== RNA-binding protein 39 isoform X2 (rbm39) in Xenopus tropicalis ==

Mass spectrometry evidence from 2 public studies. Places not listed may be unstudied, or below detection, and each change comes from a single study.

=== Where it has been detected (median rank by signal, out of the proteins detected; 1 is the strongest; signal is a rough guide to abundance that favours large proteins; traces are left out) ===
- toe tip [no. 1100 of 2300 (1 study)]
- toe tip with claw [no. 1300 of 2100 (1 study)]
- back skin [no. 1300 of 2100 (1 study)]
- embryo [no. 1300 of 1900 (1 study)]